## Small-molecule profile of biceps femoris muscle from healthy dogs by GC-MS

Biopsies of the biceps femoris, a thigh muscle, were taken from unaffected dogs that served as controls in a study of Golden Retriever Muscular Dystrophy, a dog model of Duchenne muscular dystrophy. In affected dogs this muscle atrophies. Metabolites were extracted, chemically derivatized with trimethylsilyl groups and measured by gas chromatography–mass spectrometry.

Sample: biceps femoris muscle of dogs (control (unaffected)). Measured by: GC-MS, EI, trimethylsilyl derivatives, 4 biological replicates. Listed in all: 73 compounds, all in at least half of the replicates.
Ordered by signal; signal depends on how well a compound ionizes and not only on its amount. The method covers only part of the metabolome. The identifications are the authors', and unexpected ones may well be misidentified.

rank,compound
1,Lactic acid
2,Phosphoric acid
3,Creatinine
4,Cholesterol
5,myo-Inositol
6,Inosine
7,Urea
8,Carnosine
9,Glutamine
10,Hexose
11,Glycine
12,Glycerol 1-phosphate
13,2-Aminoadipic acid
14,Malic acid
15,Pyrophosphate
16,Glucose 6-phosphate
17,Alanine
18,Citric acid or Isocitric acid
19,Disaccharide
20,Succinic acid
21,Glutamic acid
22,Lysine
23,AMP
24,Threonine
25,Serine
26,Hypoxanthine
27,Fructose 6-phosphate
28,Aspartic acid
29,Linoleic acid
30,Methylphosphate
31,Arachidonic acid or Eicosapentaenoic acid
32,Fumaric acid
33,"1,2-Propanediol"
34,Asparagine
35,Phosphoethanolamine
36,Adenosine
37,Squalene
38,2-Hydroxyglutaric acid
39,Tyrosine
40,Phenylalanine
41,Proline
42,Hydroxyproline
43,Trisaccharide
44,Pentose phosphate
45,"1,5-Anhydroglucitol"
46,2-Hydroxypyridine
47,Xanthine
48,Aminomalonic acid
49,Oleic acid
50,Gamma-Hydroxybutyric acid or Ethylmalonic acid
51,3-Hydroxybutyric acid
52,Leucine or Isoleucine
53,Ethanolamine
54,alpha-Tocopherol
55,Dehydroascorbic acid
56,Valine
57,Fructose
58,Myo-inositol 2-phosphate
59,beta-Alanine
60,N-Acetylneuraminic acid
61,Pantothenic acid
62,Hypotaurine
63,Spermidine
64,Adenine
65,Uracil
66,Lactamide
67,Uric acid
68,4-Hydroxymandelic acid
69,3-Phosphoglyceric acid
70,2-Hydroxybutyric acid
71,Spermine
72,Campesterol
73,N-Methylalanine or 2-Aminobutanoic acid or N-Ethylglycine

Lactic acid and phosphate give the strongest signals, followed by creatinine, cholesterol, myo-inositol and inosine, which fits skeletal muscle with active glycolysis and breakdown of adenine nucleotides. Carnosine, a dipeptide that buffers acid in muscle, ranks high. GC-MS signal depends on how well each compound derivatizes and ionizes, so the order reflects detector response rather than true amounts.